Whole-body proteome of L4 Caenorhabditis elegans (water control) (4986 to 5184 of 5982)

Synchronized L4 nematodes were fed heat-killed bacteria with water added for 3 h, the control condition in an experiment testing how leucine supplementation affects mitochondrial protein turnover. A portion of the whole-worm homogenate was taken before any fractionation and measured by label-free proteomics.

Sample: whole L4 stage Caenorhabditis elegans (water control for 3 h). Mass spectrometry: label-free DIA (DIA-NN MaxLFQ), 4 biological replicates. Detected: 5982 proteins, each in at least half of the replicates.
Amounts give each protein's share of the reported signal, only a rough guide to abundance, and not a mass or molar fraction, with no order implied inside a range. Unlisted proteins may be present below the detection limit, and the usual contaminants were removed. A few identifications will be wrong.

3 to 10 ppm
id	description
abhd-3.2	Protein abhd-3.2
add-1	Adducin-related protein 1
AH9.3	Uncharacterized protein AH9.3
atg-2	Autophagy-related protein 2
atx-3	Ataxin-3 homolog
B0205.8	TFG domain-containing protein
B0213.14	Cytochrome P450 family
B0353.1	Uncharacterized protein B0353.1
best-13	Bestrophin homolog 13
C02D5.2	GILT-like protein C02D5.2
C02F4.1	
C04G6.1a	Mitogen-activated protein kinase
C06A8.6	Protein phosphatase 1 regulatory subunit 7
C07F11.1	TIR domain-containing protein
C10C5.4	N-acyl-aliphatic-L-amino acid amidohydrolase
C14C11.6	
C14H10.2a	JAKMIP_CC3 domain-containing protein
C15H11.8	DNA-directed RNA polymerase subunit
C15H9.5	
C18C4.2	
C18F10.7a	Ankyrin_rpt-contain_dom domain-containing protein
C24H11.5b	
C26D10.5a	
C28C12.5	Saposin B-type domain-containing protein
C31B8.7	Glycosyltransferase family 92 protein
C33F10.12	Phosphate carrier protein, mitochondrial
C34F6.10a	
C38D4.4	
C39B5.6	Glutamyl-tRNA(Gln) amidotransferase subunit B, mitochondrial
C39E9.8a	
C42D8.3	4'-phosphopantetheine phosphatase
C45G9.2	Uncharacterized tRNA-dihydrouridine synthase-like protein C45G9.2
C49A9.4	
C49H3.8	
C50F2.8	Guanylate kinase-like domain-containing protein
C52B9.9	
C53A5.13a	Fibronectin type-III domain-containing protein
C54D1.1	
C56A3.6a	
ccm-3	Programmed cell death protein 10 homolog
cdc-14	Tyrosine-protein phosphatase cdc-14
ced-12	Cell death abnormality protein 12
cgt-3	Ceramide glucosyltransferase 3
cls-1	Protein CLASP-1
cnt-2	Arf-GAP with ANK repeat and PH domain-containing protein cnt-2
D1007.5a	
D1007.8	
D1086.8a	DUF19 domain-containing protein
D2013.8a	Sterol regulatory element-binding protein cleavage-activating protein
D2030.7	C2H2-type domain-containing protein
D2063.1	PKS_ER domain-containing protein
dpy-19	C-mannosyltransferase dpy-19
eri-1	3'-5' exonuclease eri-1
F01F1.10a	Mannosyl-glycoprotein endo-beta-N-acetylglucosaminidase
F02H6.5b	Pyr_redox_2 domain-containing protein
F08G5.6	CUB_2 domain-containing protein
F11D5.1a	
F12F6.5a	Rho-GAP domain-containing protein
F13B12.6	SH2 domain-containing protein
F13G3.6	Glyco_trans_2-like domain-containing protein
F13H8.11	Lipase_GDSL domain-containing protein
F16H11.5	
F17C11.11a	
F17C8.1	
F17E5.2	Probable calcium-binding mitochondrial carrier F17E5.2
F18H3.4	
F20D12.2	PCI domain-containing protein
F21F8.4	Peptidase A1 domain-containing protein
F21G4.1	Solute carrier organic anion transporter family member
F22E5.9	
F32A6.4a	
F34D10.4	
F35C5.5a	VWFA domain-containing protein
F36A2.1a	CID domain-containing protein
F37B1.5	
F40F8.5a	
F43G9.12a	GCFC domain-containing protein
F43G9.4	
F44D12.1a	
F44G3.7	
F47D12.9	Uncharacterized WD repeat-containing protein F47D12.9
F47G6.4a	Myosin motor domain-containing protein
F48A11.4a	
F48E8.4	MRH domain-containing protein
F54D5.15a	
F56B3.10	
F56C11.2a	SSD domain-containing protein
F56F10.4	LLGL domain-containing protein
F56F11.2	
F56F11.4a	AAA domain-containing protein
fitm-2	Acyl-coenzyme A diphosphatase FITM2
fut-3	Alpha-(1,3)-fucosyltransferase fut-3
fut-6	Alpha-(1,3)-fucosyltransferase fut-6
gba-3	Putative glucosylceramidase 3
gcn-2	Eukaryotic translation initiation factor 2-alpha kinase gcn-2
gop-1	Protein CLEC16A homolog
gpch-1	G patch domain-containing protein 1 homolog
grk-1	G protein-coupled receptor kinase 1
H41C03.1	CRAL-TRIO domain-containing protein
hda-4	Histone deacetylase 4
ifa-3	Intermediate filament protein ifa-3
impt-1	Protein IMPACT homolog
K06H7.9	Isopentenyl-diphosphate Delta-isomerase
K09E4.2a	
K10C3.4a	Transmembrane protein 98
K11G12.6a	Lipase maturation factor
knl-1	Outer kinetochore KNL1 complex subunit knl-1
lex-1	Tat-binding homolog 7
lfe-2	Inositol-trisphosphate 3-kinase homolog
lin-35	Retinoblastoma-like protein homolog lin-35
lrk-1	Leucine-rich repeat serine/threonine-protein kinase 1
lsy-13	ING family member lsy-13
M04B2.2	THUMP domain-containing protein
M05D6.7	Trimethyllysine dioxygenase, mitochondrial
M70.4a	
mab-20	Semaphorin-2A
mab-31	Male abnormal protein mab-31
mdt-22	Mediator of RNA polymerase II transcription subunit 22
mei-1	Meiotic spindle formation protein mei-1
mig-10	Abnormal cell migration protein 10
mig-23	Nucleoside-diphosphatase mig-23
mtcu-2	Protein MTO1 homolog, mitochondrial
osm-11	Notch ligand osm-11
pad-2	GDP-fucose protein O-fucosyltransferase 2
pgp-14	P-glycoprotein 14
pid-1	Protein pid-1
psf-1	Probable DNA replication complex GINS protein PSF1
psf-2	Probable DNA replication complex GINS protein PSF2
R02D3.4a	Protein asunder
R06B10.3	C-type lectin domain-containing protein
R13A5.3	
rnf-113	Probable E3 ubiquitin-protein ligase rnf113
saeg-1	Suppressor of activated egl-4 protein 1
set-3	SET domain-containing protein 3
stip-1	Septin and tuftelin-interacting protein 1 homolog
sumv-1	Protein sumv-1
sun-1	Sun domain-containing protein 1
sym-2	RNA-binding protein sym-2
T02B5.3	Carboxylic ester hydrolase
T05A12.2a	Trehalase
T05D4.4a	
T07A9.15	
T08B1.4b	Lipase_3 domain-containing protein
T08G2.2	
T09B4.10	RING-type E3 ubiquitin transferase
T10E9.3	
T10E9.4	DX domain-containing protein
T12D8.1	Histone-lysine N-methyltransferase
T13A10.10a	
T16D1.2	
T19B10.3	Beta-galactosidase
T20B5.3a	
T20D3.2	
T20D4.11	DUF19 domain-containing protein
T21B6.2	
T23B5.4a	RF_PROK_I domain-containing protein
T23G11.4	
tbc-11	Rab GTPase-activating protein tbc-11
ten-1	Teneurin-1
ttr-5	Transthyretin-like protein 5
vhl-1	von Hippel-Lindau tumor suppressor homolog
vps-39	Vacuolar protein sorting-associated protein 39 homolog
vps-41	Vacuolar protein sorting-associated protein 41 homolog
vps-51	Vacuolar protein sorting-associated protein 51 homolog
W02A2.3a	Chitin-binding type-2 domain-containing protein
W02B12.11	Beta-1,4-N-acetylgalactosaminyltransferase
W10D9.6a	
Y116A8C.26a	
Y1H11.2	
Y34B4A.7	
Y37E11AR.5a	Glucuronosyltransferase
Y39E4B.10a	
Y39H10A.6a	WD_REPEATS_REGION domain-containing protein
Y43B11AR.3	
Y45F10A.6a	Rab-GAP TBC domain-containing protein
Y47D3B.1	Glycosyltransferase family 92 protein
Y47G6A.6	Histone acetyltransferase
Y48A6C.5a	
Y48E1B.8	Nucleotid_trans domain-containing protein
Y50D4C.5a	
Y50D7A.3a	Phosphorylase kinase
Y51F10.4a	Aa_trans domain-containing protein
Y53C10A.6a	
Y53G8B.4a	
Y54E5B.2	WD_REPEATS_REGION domain-containing protein
Y54G2A.39a	C-type lectin domain-containing protein
Y71G12B.17	
Y80D3A.9	
Y82E9BR.19	F-box domain-containing protein
Y92H12BM.1	WW domain-containing protein
Y94H6A.12a	Aminoacyl-tRNA hydrolase
ZC410.4a	
ZK1055.6b	
ZK287.7	
ZK455.8a	MFS domain-containing protein
ZK54.1a	MFS domain-containing protein
ZK550.4	HTH TFE\/IIEalpha-type domain-containing protein
ZK632.9	Uncharacterized protein ZK632.9
ZK84.1	